**Mus musculus Tbc1d2 – TBC1 domain family member 2A**

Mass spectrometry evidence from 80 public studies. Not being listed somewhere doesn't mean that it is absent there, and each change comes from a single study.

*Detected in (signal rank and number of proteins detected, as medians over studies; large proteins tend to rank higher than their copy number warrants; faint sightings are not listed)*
• calvarial osteoblasts; #490 of 4800 (1 study)
• intestinal crypts; #780 of 4100 (1 study)
• spermatocytes; #1400 of 7000 (1 study)
• small intestine; #1600 of 6900 (1 study)
• monocytic MDSCs; #920 of 1900 (1 study)
• bone marrow-derived macrophages; #1900 of 6100 (5 studies, 1100 to 4500)
• colon epithelial cells; #2100 of 6800 (3 studies, 1300 to 2900)
• tenocytes; #2300 of 6200 (1 study)
• bone marrow neutrophils; #1900 of 4100 (2 studies, 1700 to 2100)
• lung neutrophils; #1900 of 4200 (1 study)
• NIH-3T3 cells; #2400 of 6200 (2 studies, 980 to 3900)
• spinal cord macrophages; #2800 of 8400 (1 study)
• IMG microglial cells; #2800 of 7700 (2 studies, 990 to 4600)
• Hoxb8-derived macrophages; #2300 of 5100 (2 studies, 1000 to 3700)
• brain endothelial cells; #2400 of 5500 (3 studies, 1400 to 4800)
• alveolar macrophages; #2100 of 4000 (1 study)
• synovial fluid cells; #1900 of 3100 (1 study)
• bone marrow-derived dendritic cells (Mus musculus with Murine coronavirus); #1800 of 2600 (1 study)
• mast cells; #2900 of 6600 (1 study)
• leukemia stem cells; #3000 of 6100 (2 studies, 1800 to 4100)
• colon epithelium (Mus musculus with Citrobacter rodentium); #3100 of 6300 (1 study)
• Hoxb8-derived neutrophils; #2500 of 3900 (1 study)
• bEnd.3 cells; #3000 of 5600 (1 study)
• blood myeloid cells; #3200 of 6000 (1 study)
• small cell lung cancer cells; #3100 of 5700 (1 study)
• N9 microglia; #3400 of 6300 (1 study)
• subcutaneous adipose tissue; #4200 of 8700 (1 study)
• cortical astrocytes; #3700 of 6500 (1 study)
• brown adipose tissue; #3800 of 6300 (2 studies, 2600 to 4900)
• podocytes; #4200 of 7400 (1 study)
• lung; #3900 of 6300 (7 studies, 2100 to 5200)
• forebrain; #4300 of 7600 (1 study)
• visceral adipose tissue; #4600 of 8700 (1 study)
• testis; #4900 of 9500 (2 studies, 4500 to 5300)
• RAW264.7 cells; #4000 of 6200 (1 study)
• large intestine; #4400 of 7300 (1 study)
• MH22a cells; #4100 of 6300 (1 study)
• colon; #4700 of 8200 (4 studies, 2900 to 5300)
• round spermatids; #4400 of 7000 (1 study)
• embryonic fibroblasts; #5000 of 8800 (3 studies, 4000 to 5300)
• embryonic stem cells; #4300 of 6400 (2 studies, 3700 to 4800)
• distal colon; #4100 of 6000 (1 study)
• Th2 cells; #4600 of 7100 (1 study)
• MIN6 cells; #5100 of 8300 (1 study)
• bone marrow inflammatory monocytes; #4600 of 6700 (1 study)
• ML-1 cells; #4800 of 7000 (1 study)
• intestinal epithelial cells; #5000 of 7300 (1 study)
• hepatoma cells; #5400 of 8600 (1 study)
• BV-2 cells; #5700 of 8100 (1 study)

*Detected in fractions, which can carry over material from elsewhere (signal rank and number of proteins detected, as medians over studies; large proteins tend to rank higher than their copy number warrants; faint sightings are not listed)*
• brain endothelial cells, extracellular vesicles; #740 of 4900 (1 study)
• MH-S cells, extracellular vesicles; #1200 of 4300 (1 study)
• bone marrow, membranes; #1800 of 8900 (1 study)

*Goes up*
• Compound 27 Elovl1 inhibitor (5 days) vs vehicle — cytoplasmic fraction of bone marrow cells from INR leukemic mice co-cultured with bone marrow endothelial cells — 1.6x (n=3)
• CD3/CD28 activation for 48 h vs non-stimulated, empty vector — primary CD4+ T cells from mice transduced with an empty vector — 1.6x (n=4)
• Ctu1 knockout vs control, both DMSO — mouse EPP2 pancreatic cancer cells with doxycycline-induced Cas9 — 3x (n=5)
• Elp3 knockout vs control, both DMSO — mouse EPP2 pancreatic cancer cells with doxycycline-induced Cas9 — 4x (n=5)
• 50 nM rapamycin (40 h) vs DMSO in control cells — mouse EPP2 pancreatic cancer cells with doxycycline-induced Cas9 — 2.6x (n=5)
• Ctu1 knockout vs control, both with 50 nM rapamycin — mouse EPP2 pancreatic cancer cells with doxycycline-induced Cas9 — 4.4x (n=5); this study has 3 more such comparisons
• Foxn1 overexpression vs GFP control, both in hypoxia — cultured mouse keratinocytes co-cultured with dermal fibroblasts — 1.6x
• 4 weeks vs 1 week of age — kidney of C57BL/6J mice — 1.9x (n=10)
• AML1-ETO-driven vs MLL-AF9-driven leukemia — leukemia stem cell-enriched GFP+Kit+ bone marrow cells from mice transplanted with LSK cells transduced with an oncogene — 8.4x (n=4)
• imiquimod with vehicle gel vs vehicle gel only — back skin of adult mice — 1.8x (n=6)

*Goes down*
• high-fat diet vs normal chow diet — interscapular brown adipose tissue of mice — 1.6x (n=4)
• wild-type C. rodentium-attached cells (6 dpi) vs uninfected — EpCAM+ colonic epithelial cells sorted from distal colon of C57BL/6 mice — 2.2x (n=3)
• CRM12 C. rodentium-attached cells (6 dpi) vs uninfected — EpCAM+ colonic epithelial cells sorted from distal colon of C57BL/6 mice — 2.3x (n=3)
• CYLD-deficient vs wild-type, day 3 of reprogramming — mouse embryonic fibroblasts and early iPSC colonies during reprogramming with Yamanaka factors — 1.6x (n=3)
• CYLD-deficient vs wild-type, day 4 of reprogramming — mouse embryonic fibroblasts and early iPSC colonies during reprogramming with Yamanaka factors — 2x (n=3)
• day 3 vs day 0 of reprogramming, CYLD-deficient — mouse embryonic fibroblasts and early iPSC colonies during reprogramming with Yamanaka factors — 2x (n=3)
• wild-type Citrobacter rodentium infection vs uninfected — intestinal epithelial cells isolated from the colon of mice — 1.4x (n=2)
• IL-4 vs untreated — cultured primary mouse mast cells — 1.8x (n=4)
• zygotene vs leptotene spermatocytes — sorted male germ cells from mouse testis — 8.8x (n=3)

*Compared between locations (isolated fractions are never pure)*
• MoVes vs large EVs — extracellular vesicles from mouse 4T1 breast cancer cells — 4.4x lower (n=3)
• isolated brain endothelial cells vs full brain tissue — Mus musculus — quantified only in Brain endothelial cells (n=4)

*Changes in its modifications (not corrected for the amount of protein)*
• S914 phosphorylation (B1AVH7): chronic insulin vs untreated, both insulin-stimulated — mouse 3T3-L1 adipocytes differentiated in culture — 2.1x lower (n=4)
• S914 phosphorylation (B1AVH7): dexamethasone vs untreated, both insulin-stimulated — mouse 3T3-L1 adipocytes differentiated in culture — 2.3x lower (n=4)
• S914 phosphorylation (B1AVH7): dexamethasone vs untreated, both unstimulated — mouse 3T3-L1 adipocytes differentiated in culture — 2.7x lower (n=4)
• T187 phosphorylation (B1AVH7): insulin (100 nM, 10 min) vs no insulin, in control cells — mouse 3T3-L1 adipocytes differentiated in culture — 13x higher (n=6)
• T187 phosphorylation (B1AVH7): insulin (100 nM, 10 min) vs no insulin, in MPQ-treated cells — mouse 3T3-L1 adipocytes differentiated in culture — 19x higher (n=4)
• T187 phosphorylation (B1AVH7): insulin (100 nM, 10 min) vs no insulin, in antimycin A-treated cells — mouse 3T3-L1 adipocytes differentiated in culture — 6.3x higher (n=4)
• T187 phosphorylation (B1AVH7): chronic insulin vs untreated, both insulin-stimulated — mouse 3T3-L1 adipocytes differentiated in culture — 11x lower (n=4); this study has 3 more such comparisons